# LOC100192890, transaldolase, Zea mays

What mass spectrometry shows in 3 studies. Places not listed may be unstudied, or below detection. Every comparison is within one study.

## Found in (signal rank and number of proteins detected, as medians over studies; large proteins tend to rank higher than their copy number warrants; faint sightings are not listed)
leaf  rank 500 of 1500 (1 study)
root  rank 1200 of 5200 (1 study)

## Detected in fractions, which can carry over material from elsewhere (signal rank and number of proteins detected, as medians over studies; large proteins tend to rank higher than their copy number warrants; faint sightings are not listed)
leaf, depleted of abundant proteins  rank 500 of 2100 (1 study)

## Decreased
leaves of popcorn maize seedlings of the osmotic-tolerant inbred line 1824-2; PEG osmotic stress vs control in tolerant line: 1.9× (n=3)
leaves of popcorn maize seedlings of the osmotic-sensitive inbred line 1877-3; PEG osmotic stress vs control in sensitive line: 1.7× (n=3)